Title: Danio rerio psmb6 (Proteasome subunit beta)

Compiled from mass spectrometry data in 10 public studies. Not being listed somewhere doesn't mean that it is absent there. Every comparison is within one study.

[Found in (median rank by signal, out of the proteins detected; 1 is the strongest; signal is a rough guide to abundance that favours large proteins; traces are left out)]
* endothelial cells: no. 330 of 2000 (1 study)
* PAC2 cells: no. 720 of 6400 (1 study)
* embryo: no. 380 of 1500 (1 study)
* larva: no. 640 of 3700 (2 studies, 510 to 770)
* atrium: no. 1100 of 5300 (1 study)
* larval trunk: no. 1300 of 5700 (1 study)
* ventricle: no. 1300 of 5000 (1 study)
* sperm: no. 1400 of 4700 (1 study)
* eye: no. 1600 of 2700 (1 study)

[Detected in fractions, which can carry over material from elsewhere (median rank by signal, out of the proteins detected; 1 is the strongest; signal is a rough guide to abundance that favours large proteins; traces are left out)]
* lens, cortex: no. 340 of 1600 (1 study)